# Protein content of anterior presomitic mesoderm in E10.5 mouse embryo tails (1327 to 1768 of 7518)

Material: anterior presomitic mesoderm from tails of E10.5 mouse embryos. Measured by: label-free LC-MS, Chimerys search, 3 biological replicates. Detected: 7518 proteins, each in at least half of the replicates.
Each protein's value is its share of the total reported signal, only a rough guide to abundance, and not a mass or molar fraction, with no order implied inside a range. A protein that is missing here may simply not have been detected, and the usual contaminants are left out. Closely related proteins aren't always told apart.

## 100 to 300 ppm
* Add1 Adducin 1 (Alpha)
* Arid3a AT-rich interactive domain-containing protein 3A
* Cdc23 CDC23 (Cell division cycle 23, yeast, homolog), isoform CRA_c
* Chd7 Chromodomain-helicase-DNA-binding protein 7
* Cox5a Cytochrome c oxidase subunit 5A, mitochondrial
* Ctr9 RNA polymerase-associated protein CTR9 homolog
* Dazap1 DAZ associated protein 1, isoform CRA_b
* Ddi2 Protein DDI1 homolog 2
* Eif6 Eukaryotic translation initiation factor 6
* Exosc10 Exosome complex component 10
* Ftsj3 pre-rRNA 2'-O-ribose RNA methyltransferase FTSJ3
* Gnas Guanine nucleotide-binding protein G(s) subunit alpha isoforms XLas
* Gtpbp1 GTP-binding protein 1
* Hbb-bs Beta-globin
* Hnrnph3 Heterogeneous nuclear ribonucleoprotein H3
* Igf1r Insulin-like growth factor 1 receptor
* Ints3 Integrator complex subunit 3
* Lman2 Vesicular integral-membrane protein VIP36
* Mesd LRP chaperone MESD
* Mprip Myosin phosphatase Rho-interacting protein
* Ndufs3 NADH dehydrogenase [ubiquinone] iron-sulfur protein 3, mitochondrial
* Pacsin2 Protein kinase C and casein kinase substrate in neurons 2, isoform CRA_a
* Pkn2 Serine/threonine-protein kinase N2
* Qki KH domain-containing RNA-binding protein QKI
* Rbm10 RNA-binding protein 10
* Srrm1 Serine/arginine repetitive matrix protein 1
* Srsf11 Serine/arginine-rich-splicing factor 11

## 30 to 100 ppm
* Aacs Acetoacetyl-CoA synthetase
* Aamp Angio-associated migratory protein
* Aarsd1 Alanyl-tRNA editing protein Aarsd1
* Acaa1a 3-ketoacyl-CoA thiolase A, peroxisomal
* Add3 Gamma-adducin
* Adrm1 Uncharacterized protein
* Ago2 Protein argonaute-2
* Akr1a1 Putative uncharacterized protein
* Akt1 RAC-alpha serine/threonine-protein kinase
* Aldh9a1 Gamma-aminobutyraldehyde dehydrogenase
* Anapc4 Anaphase promoting complex subunit 4, isoform CRA_b
* Anapc5 Putative uncharacterized protein
* Anapc7 Anaphase-promoting complex subunit 7
* Anxa3 Annexin A3
* Ap1m1 AP-1 complex subunit mu-1
* Ap3d1 AP-3 complex subunit delta-1
* Arfgap2 ADP-ribosylation factor GTPase-activating protein 2
* Arhgap1 Rho GTPase-activating protein 1
* Arhgap35 Glucocorticoid receptor DNA binding factor 1
* Arhgef7 Rho guanine nucleotide exchange factor 7
* Arih1 E3 ubiquitin-protein ligase ARIH1
* Arl3 ADP-ribosylation factor-like protein 3
* Arpc1b Actin-related protein 2/3 complex subunit 1B
* Ash2l Putative uncharacterized protein
* Atp1b3 Sodium/potassium-transporting ATPase subunit beta-3
* Atp2b1 Plasma membrane calcium-transporting ATPase 1
* Atp5if1 ATPase inhibitor, mitochondrial
* Atp5mg ATP synthase F(0) complex subunit g, mitochondrial
* Atxn2 Ataxin-2
* Basp1 Brain acid soluble protein 1
* Bax Bcl2-associated X protein, isoform CRA_b
* Bcap31 Putative uncharacterized protein
* Bcas2 Pre-mRNA-splicing factor SPF27
* Bcat1 Branched-chain-amino-acid aminotransferase
* Bccip BRCA2 and CDKN1A-interacting protein
* Bms1 BMS1 homolog, ribosome assembly protein (Yeast)
* Bop1 Ribosome biogenesis protein BOP1
* Brd3 Bromodomain-containing protein 3
* Btaf1 B-TFIID TATA-box-binding protein-associated factor 1
* Cald1 Caldesmon 1
* Cblb E3 ubiquitin-protein ligase CBL-B
* Ccdc124 Coiled-coil domain-containing protein 124
* Ccdc88a Girdin
* Cd2ap CD2-associated protein
* Cdc16 CDC16 cell division cycle 16 homolog (S. cerevisiae), isoform CRA_e
* Cdc73 Parafibromin
* Cdk6 Cyclin-dependent kinase 6
* Cebpz CCAAT/enhancer-binding protein zeta
* Cfdp1 Craniofacial development protein 1
* Cfl2 Cofilin-2
* Chaf1a Chromatin assembly factor 1 subunit A
* Chaf1b Chromatin assembly factor 1 subunit B
* Champ1 Chromosome alignment-maintaining phosphoprotein 1
* Chchd3 MICOS complex subunit Mic19
* Chd1 Chromodomain-helicase-DNA-binding protein 1
* Chek1 Serine/threonine-protein kinase Chk1
* Chmp4b Charged multivesicular body protein 4b
* Ciapin1 Anamorsin
* Cit Citron Rho-interacting kinase
* Clip1 CAP-Gly domain-containing linker protein 1
* Cmpk1 UMP-CMP kinase
* Cnot11 CCR4-NOT transcription complex subunit 11
* Cnot9 CCR4-NOT transcription complex subunit 9
* Cope Coatomer subunit epsilon
* Cops8 COP9 signalosome complex subunit 8
* Cox5b-ps Cytochrome c oxidase subunit 5B, mitochondrial
* Cox6b1 Cytochrome c oxidase subunit 6B1
* Cpne1 Copine-1
* Cpne3 Copine-3
* Cpox Oxygen-dependent coproporphyrinogen-III oxidase, mitochondrial
* Cpsf2 Cleavage and polyadenylation specificity factor subunit 2
* Crk Adapter molecule crk
* Crnkl1 Crooked neck-like protein 1
* Csk Tyrosine-protein kinase CSK
* Csnk1a1 Casein kinase I isoform alpha
* Csnk2a2 Putative uncharacterized protein
* Cstf2t Cleavage stimulation factor subunit 2 tau variant
* Cstf3 Cleavage stimulation factor subunit 3
* Ctbp1 C-terminal-binding protein 1
* Ctps2 CTP synthase 2
* Cxadr Coxsackievirus and adenovirus receptor homolog
* Cyrib CYFIP-related Rac1 interactor B
* Ddx20 Probable ATP-dependent RNA helicase DDX20
* Ddx41 DEAD (Asp-Glu-Ala-Asp) box polypeptide 41
* Ddx56 DEAD (Asp-Glu-Ala-Asp) box polypeptide 56
* Dhrs1 Dehydrogenase/reductase SDR family member 1
* Dhx36 ATP-dependent DNA/RNA helicase DHX36
* Dhx40 Probable ATP-dependent RNA helicase DHX40
* Diaph1 MKIAA4062 protein
* Dnajc3 DnaJ homolog subfamily C member 3
* Dnajc8 DnaJ homolog subfamily C member 8
* Dnajc9 DnaJ homolog subfamily C member 9
* Dnttip2 Deoxynucleotidyltransferase terminal-interacting protein 2
* Dock1 Dedicator of cytokinesis protein 1
* Dpf2 Zinc finger protein ubi-d4
* Dtymk Thymidylate kinase
* Eci1 Enoyl-CoA delta isomerase 1, mitochondrial
* Edf1 Endothelial differentiation-related factor 1
* Ehmt2 Histone-lysine N-methyltransferase EHMT2
* Eif1 Eukaryotic translation initiation factor 1
* Eif2b2 Translation initiation factor eIF2B subunit beta
* Eif2b3 Eukaryotic translation initiation factor 2B, subunit 3
* Eif2b5 Translation initiation factor eIF2B subunit epsilon
* Elac2 Putative uncharacterized protein
* Emd Emerin
* Eogt EGF domain-specific O-linked N-acetylglucosamine transferase
* Erc1 ELKS/Rab6-interacting/CAST family member 1
* Ercc6l DNA excision repair protein ERCC-6-like
* Erlin2 Erlin-2
* Erp29 Endoplasmic reticulum resident protein 29
* Fabp7 Fatty acid-binding protein, brain
* Far1 Fatty acyl-CoA reductase 1
* Fkbp9 Peptidyl-prolyl cis-trans isomerase FKBP9
* Fto Alpha-ketoglutarate-dependent dioxygenase FTO
* Gar1 H/ACA ribonucleoprotein complex subunit
* Gbf1 Golgi-specific brefeldin A-resistance guanine nucleotide exchange factor 1
* Gdi1 Rab GDP dissociation inhibitor alpha
* Get3 ATPase GET3
* Gfm1 Elongation factor G, mitochondrial
* Gga2 Putative uncharacterized protein
* Glyr1 Putative oxidoreductase GLYR1
* Gm21992 RNA-binding protein 14
* Gmpr GMP reductase 1
* Gnai3 Guanine nucleotide-binding protein G(i) subunit alpha-3
* Gnl2 Nucleolar GTP-binding protein 2
* Golgb1 Golgi autoantigen, golgin subfamily b, macrogolgin 1
* Gorasp2 Golgi reassembly-stacking protein 2
* Gpc3 Putative uncharacterized protein
* Grhpr Glyoxylate reductase/hydroxypyruvate reductase
* Gsr Glutathione reductase, mitochondrial
* Gstm6 Putative uncharacterized protein
* Gtf2b General transcription factor IIB
* Hbb-b2 Hemoglobin subunit beta-2
* Hdac2 Histone deacetylase
* Hgs Hepatocyte growth factor-regulated tyrosine kinase substrate
* Hmbs Porphobilinogen deaminase
* Hmgn2 Non-histone chromosomal protein HMG-17
* Hmgn5 High mobility group nucleosome-binding domain-containing protein 5
* Hnrnph2 Heterogeneous nuclear ribonucleoprotein H2
* Hspbp1 Hsp70-binding protein 1
* Idh3b Isocitrate dehydrogenase
* Idh3g Isocitrate dehydrogenase [NAD] subunit gamma 1, mitochondrial
* Inppl1 Phosphatidylinositol 3,4,5-trisphosphate 5-phosphatase 2
* Ints1 Integrator complex subunit 1
* Ints7 Integrator complex subunit 7
* Ist1 IST1 homolog
* Itgav Integrin alpha-V
* Ivd Isovaleryl-CoA dehydrogenase, mitochondrial
* Ivns1abp Influenza virus NS1A-binding protein homolog
* Kif20a Kinesin-like protein KIF20A
* Kif2a Kinesin-like protein
* Kif2c Kinesin-like protein
* Kntc1 Kinetochore-associated protein 1
* Lama5 Laminin subunit alpha-5
* Larp4 La-related protein 4
* Lef1 Lymphoid enhancer binding factor 1, isoform CRA_a
* Lig3 DNA ligase
* Lims1 LIM and senescent cell antigen-like-containing domain protein
* Llgl1 Lethal(2) giant larvae protein homolog 1
* Lman1 Putative uncharacterized protein
* Lpp Lipoma-preferred partner homolog
* Lsm2 LSM2 homolog, U6 small nuclear RNA associated (S. cerevisiae), isoform CRA_b
* Lsm6 LSM6 homolog, U6 small nuclear RNA associated (S. cerevisiae)
* Lsm8 U6 snRNA-associated Sm-like protein LSm8
* Luc7l Putative RNA-binding protein Luc7-like 1
* Luzp1 Leucine zipper protein 1
* Lypla2 Acyl-protein thioesterase 2
* Mad1l1 Mitotic spindle assembly checkpoint protein MAD1
* Maea E3 ubiquitin-protein transferase MAEA
* Maoa Amine oxidase
* Map1s Microtubule-associated protein 1S
* Map2k1 Dual specificity mitogen-activated protein kinase kinase 1
* Map2k6 Dual specificity mitogen-activated protein kinase kinase 6
* Map4k4 Mitogen-activated protein kinase kinase kinase kinase 4
* Mapk14 Mitogen-activated protein kinase 14
* Mapk3 Mitogen-activated protein kinase 3
* Mapkapk2 Putative uncharacterized protein
* Mbd3 Methyl-CpG-binding domain protein 3
* Mccc1 Methylcrotonoyl-CoA carboxylase subunit alpha, mitochondrial
* Me2 NAD-dependent malic enzyme, mitochondrial
* Memo1 Protein MEMO1
* Mfap1b Microfibrillar-associated protein 1B
* Mia3 Transport and Golgi organization protein 1 homolog
* Mlec Malectin
* Mob1b MOB kinase activator 1B
* Mov10 Putative helicase MOV-10
* Mphosph10 U3 small nucleolar ribonucleoprotein protein MPP10
* Msi2 RNA-binding protein Musashi homolog 2
* Mtch2 Mitochondrial carrier homolog 2
* Mtdh Protein LYRIC
* Mtor Serine/threonine-protein kinase mTOR
* Mtpn Myotrophin
* Myo5a Unconventional myosin-Va
* Nans N-acetylneuraminate-9-phosphate synthase
* Ncbp2 Nuclear cap-binding protein subunit 2
* Ncoa5 Nuclear receptor coactivator 5
* Ncor2 Nuclear receptor corepressor 2
* Ndufa10 NADH dehydrogenase [ubiquinone] 1 alpha subcomplex subunit 10, mitochondrial
* Ndufa13 NADH dehydrogenase [ubiquinone] 1 alpha subcomplex subunit 13
* Ndufa4 Cytochrome c oxidase subunit NDUFA4
* Ndufa8 NADH dehydrogenase [ubiquinone] 1 alpha subcomplex subunit 8
* Ndufa9 NADH dehydrogenase [ubiquinone] 1 alpha subcomplex subunit 9, mitochondrial
* Ndufab1 Acyl carrier protein
* Nek9 MKIAA1995 protein
* Nemf Ribosome quality control complex subunit NEMF
* Nit2 Omega-amidase NIT2
* Nob1 NIN1/RPN12 binding protein 1 homolog (S. cerevisiae)
* Noc2l Nucleolar complex protein 2 homolog
* Nomo1 BOS complex subunit NOMO1
* Nop14 Nucleolar protein 14
* Nploc4 Nuclear protein localization protein 4 homolog
* Nsd2 Histone-lysine N-methyltransferase NSD2
* Nsdhl NAD(P) dependent steroid dehydrogenase-like
* Nucks1 Nuclear ubiquitous casein and cyclin-dependent kinase substrate 1
* Nudcd1 NudC domain-containing protein 1
* Nudcd2 NudC domain-containing protein 2
* Nudt10 Diphosphoinositol polyphosphate phosphohydrolase 3-alpha
* Nup35 Nucleoporin NUP35
* Nup37 Nucleoporin Nup37
* Nup50 Nuclear pore complex protein Nup50
* Nup54 Nuclear pore complex protein Nup54
* Ogfr Opioid growth factor receptor
* Opa1 Dynamin-like GTPase OPA1, mitochondrial
* Pak1ip1 p21-activated protein kinase-interacting protein 1
* Pald1 Paladin
* Papss1 Bifunctional 3'-phosphoadenosine 5'-phosphosulfate synthase 1
* Pbk Lymphokine-activated killer T-cell-originated protein kinase
* Pcnp PEST proteolytic signal-containing nuclear protein
* Pdgfra Platelet-derived growth factor receptor alpha
* Pdia5 Protein disulfide-isomerase A5
* Pdlim4 PDZ and LIM domain protein 4
* Pea15 Astrocytic phosphoprotein PEA-15
* Pex19 Peroxisome biogenesis factor 19, isoform CRA_e
* Pfdn5 Putative uncharacterized protein
* Pgam5 Pgam5 protein
* Pgrmc1 Membrane-associated progesterone receptor component 1
* Phf5a PHD finger-like domain-containing protein 5A
* Pin4 Peptidyl-prolyl cis-trans isomerase NIMA-interacting 4
* Plin3 Perilipin-3
* Plk1 Serine/threonine-protein kinase PLK
* Plxnb2 Plexin-B2
* Pmpca Mitochondrial-processing peptidase subunit alpha
* Pogz Pogo transposable element with ZNF domain
* Pola1 DNA polymerase alpha catalytic subunit
* Pole DNA polymerase epsilon catalytic subunit A
* Polr1a DNA-directed RNA polymerase I subunit RPA1
* Ppfibp1 Putative uncharacterized protein
* Ppih Peptidyl-prolyl cis-trans isomerase
* Ppil1 Peptidyl-prolyl cis-trans isomerase
* Ppme1 Protein phosphatase methylesterase 1
* Ppp1cc Serine/threonine-protein phosphatase
* Ppp4c Serine/threonine-protein phosphatase
* Ppp4r1 Serine/threonine-protein phosphatase 4 regulatory subunit 1
* Ppp6c Serine/threonine-protein phosphatase 6 catalytic subunit
* Ppwd1 Peptidylprolyl isomerase domain and WD repeat-containing protein 1
* Prdx3 Thioredoxin-dependent peroxide reductase, mitochondrial
* Prkaca cAMP-dependent protein kinase catalytic subunit alpha
* Prkar2a Protein kinase, cAMP dependent regulatory, type II alpha
* Prpf3 U4/U6 small nuclear ribonucleoprotein Prp3
* Prpf31 U4/U6 small nuclear ribonucleoprotein Prp31
* Prpf38b Pre-mRNA-splicing factor 38B
* Prpsap1 MCG6846, isoform CRA_c
* Prrc2b Protein PRRC2B
* Psme4 Proteasome activator complex subunit 4
* Psmg1 Proteasome assembly chaperone 1
* Ptk2 Focal adhesion kinase 1
* Ptpn23 Tyrosine-protein phosphatase non-receptor type 23
* Ptrh2 Peptidyl-tRNA hydrolase 2, mitochondrial
* Pus7 Pseudouridylate synthase 7 homolog
* Pwp1 Periodic tryptophan protein 1 homolog
* Pycr3 Pyrroline-5-carboxylate reductase 3
* Qrich1 Glutamine-rich protein 1
* Rab10 Putative uncharacterized protein
* Rab1b Putative uncharacterized protein
* Rab6a Ras-related protein Rab-6A
* Rad50 DNA repair protein RAD50
* Rai14 Ankycorbin
* Ralb Ras-related protein Ral-B
* Rap1b Putative uncharacterized protein
* Rap1gds1 Rap1 GTPase-GDP dissociation stimulator 1
* Rbbp5 Retinoblastoma-binding protein 5
* Rbm17 Splicing factor 45
* Rbm22 Pre-mRNA-splicing factor RBM22
* Rbm26 RNA-binding protein 26
* Rbm6 RNA-binding motif protein 6
* Rcn3 Reticulocalbin-3
* Rcor2 REST corepressor 2
* Rfc1 Replication factor C subunit 1
* Rif1 Telomere-associated protein RIF1
* Rnf114 E3 ubiquitin-protein ligase RNF114
* Rnf2 E3 ubiquitin-protein ligase RING2
* Rnf20 E3 ubiquitin-protein ligase BRE1A
* Rnf214 RING finger protein 214
* Rnf40 E3 ubiquitin-protein ligase BRE1B
* Rnmt mRNA cap guanine-N(7) methyltransferase
* Rpap3 RNA polymerase II-associated protein 3
* Rpf2 Ribosome production factor 2 homolog
* Rpl14-ps1 Ribosomal protein L14
* Rps6ka3 Ribosomal protein S6 kinase alpha-3
* Rtca Uncharacterized protein
* Rtn3 Reticulon-3
* Sall1 Sal-like 1 (Drosophila)
* Scfd1 Sec1 family domain-containing protein 1
* Sec16a Protein transport protein Sec16A
* Sec22b Vesicle-trafficking protein SEC22b
* Sec23a Protein transport protein Sec23A
* Sec24b Sec24 related gene family, member B (S. cerevisiae)
* Seh1l Nucleoporin SEH1
* Selenoh Selenoprotein H
* Senp3 Sentrin-specific protease 3
* Sephs1 Selenide, water dikinase 1
* Serpinb6a Serine (or cysteine) peptidase inhibitor, clade B, member 6a
* Sf3b6 Splicing factor 3B subunit 6
* Sfr1 Swi5-dependent recombination DNA repair protein 1 homolog
* Sgpl1 Putative uncharacterized protein
* Sh3glb1 Endophilin-B1
* Slc12a7 Solute carrier family 12 member 7
* Slc16a1 Monocarboxylate transporter 1
* Slk STE20-like serine/threonine-protein kinase
* Smarcad1 SWI/SNF-related matrix-associated actin-dependent regulator of chromatin subfamily A containing DEAD/H box 1
* Smarcb1 Putative uncharacterized protein
* Smyd5 Protein-lysine N-trimethyltransferase SMYD5
* Snap23 Synaptosomal-associated protein
* Snrpb2 U2 small nuclear ribonucleoprotein B''
* Snx12 Putative uncharacterized protein
* Snx5 Sorting nexin
* Spats2 Spermatogenesis-associated serine-rich protein 2
* Spcs2 Signal peptidase complex subunit 2
* Srpra Signal recognition particle receptor subunit alpha
* Ssbp1 Single-stranded DNA binding protein 1
* Ssr1 Putative uncharacterized protein
* Stag1 Cohesin subunit SA-1
* Stag2 Cohesin subunit SA-2
* Stau1 Putative uncharacterized protein
* Stk24 Putative uncharacterized protein
* Strbp Spermatid perinuclear RNA-binding protein
* Strn3 Striatin-3
* Stt3a Uncharacterized protein
* Stub1 E3 ubiquitin-protein ligase CHIP
* Sumo1 Small ubiquitin-related modifier 1
* Sumo2 Small ubiquitin-related modifier 2
* Tbc1d15 TBC1 domain family member 15
* Tbcb Tubulin-folding cofactor B
* Tbcd Tubulin-specific chaperone D
* Tbl1x F-box-like/WD repeat-containing protein TBL1X
* Tex10 Testis-expressed protein 10
* Tfam Transcription factor A, mitochondrial
* Tfip11 Tuftelin-interacting protein 11
* Thada tRNA (32-2'-O)-methyltransferase regulator THADA
* Thoc2 THO complex subunit 2
* Thumpd1 THUMP domain-containing protein 1
* Timeless Protein timeless homolog
* Timm44 Mitochondrial import inner membrane translocase subunit TIM44
* Tiprl TIP41-like protein
* Tm9sf3 Transmembrane 9 superfamily member
* Tm9sf4 Transmembrane 9 superfamily member 4
* Tmed7 Transmembrane p24-trafficking protein 7
* Tmod3 Putative uncharacterized protein
* Tmsb10 Thymosin beta-10
* Tomm34 Mitochondrial import receptor subunit TOM34
* Tomm40 Mitochondrial import receptor subunit TOM40 homolog
* Top3b DNA topoisomerase 3-beta-1
* Tpd52l2 Tumor protein D54
* Trim33 E3 ubiquitin-protein ligase TRIM33
* Trip13 Pachytene checkpoint protein 2 homolog
* Trmt112 Uncharacterized protein
* Trmt1l RIKEN cDNA 1190005F20, isoform CRA_a
* Trmt2a tRNA (uracil-5-)-methyltransferase homolog A
* Trnt1 CCA tRNA nucleotidyltransferase 1, mitochondrial
* Tsr1 Pre-rRNA-processing protein TSR1 homolog
* Tubb6 Tubulin beta-6 chain
* Tubg1 Tubulin gamma chain
* Tubgcp2 Gamma-tubulin complex component
* Txndc17 Thioredoxin domain-containing protein 17
* Txndc9 Thioredoxin domain-containing protein 9
* Uap1l1 Putative uncharacterized protein
* Uba3 NEDD8-activating enzyme E1 catalytic subunit
* Ubap2 Ubiquitin-associated protein 2
* Ube2d2 Ubiquitin-conjugating enzyme E2 D2
* Ube2z Ubiquitin-conjugating enzyme E2 Z
* Ube3a Ubiquitin-protein ligase E3A
* Ubl4a Ubiquitin-like protein GDX
* Ubxn7 UBX domain-containing protein 7
* Ugp2 UTP--glucose-1-phosphate uridylyltransferase
* Uqcrb Cytochrome b-c1 complex subunit 7
* Uqcrh Cytochrome b-c1 complex subunit 6, mitochondrial
* Usp15 Ubiquitin carboxyl-terminal hydrolase 15
* Usp19 Ubiquitin carboxyl-terminal hydrolase 19
* Usp4 Ubiquitin carboxyl-terminal hydrolase 4
* Utp15 U3 small nucleolar RNA-associated protein 15 homolog
* Utp20 Small subunit processome component 20 homolog
* Vbp1 Prefoldin subunit 3
* Vrk1 Serine/threonine-protein kinase VRK1
* Wdr12 Ribosome biogenesis protein WDR12
* Wdr3 WD repeat-containing protein 3
* Wdr75 WD repeat-containing protein 75
* Wdr82 WD repeat-containing protein 82
* Wiz Protein Wiz
* Wrnip1 ATPase WRNIP1
* Xab2 Putative uncharacterized protein
* Xpo4 Exportin-4
* Xpot Exportin-T
* Xrcc1 Putative uncharacterized protein
* Xrcc5 X-ray repair cross-complementing protein 5
* Yap1 Transcriptional coactivator YAP1
* Ybx3 Y-box-binding protein 3
* Ykt6 Synaptobrevin homolog YKT6
* Yme1l1 ATP-dependent zinc metalloprotease YME1L1
* Zfp638 Zinc finger protein 638
* Zmym2 Zinc finger MYM-type protein 2
* Zmym4 Zinc finger MYM-type protein 4
* Zmynd8 Zinc finger, MYND-type-containing 8
* Znf207 BUB3-interacting and GLEBS motif-containing protein ZNF207
* Zranb2 Zinc finger Ran-binding domain-containing protein 2
* Zw10 Centromere/kinetochore protein zw10 homolog